ndk (Nucleoside diphosphate kinase), Proteus mirabilis

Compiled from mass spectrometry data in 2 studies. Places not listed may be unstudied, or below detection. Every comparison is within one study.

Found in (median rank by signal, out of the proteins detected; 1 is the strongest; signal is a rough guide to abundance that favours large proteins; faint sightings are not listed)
- biofilm (Proteus mirabilis with Escherichia coli)  #120 of 5300 (1 study)
- biofilm (Proteus mirabilis with Escherichia coli with Enterococcus faecalis)  #160 of 5700 (1 study)
- biofilm (Proteus mirabilis with Enterococcus faecalis)  #210 of 5000 (1 study)
- cultured cells  #220 of 1700 (1 study)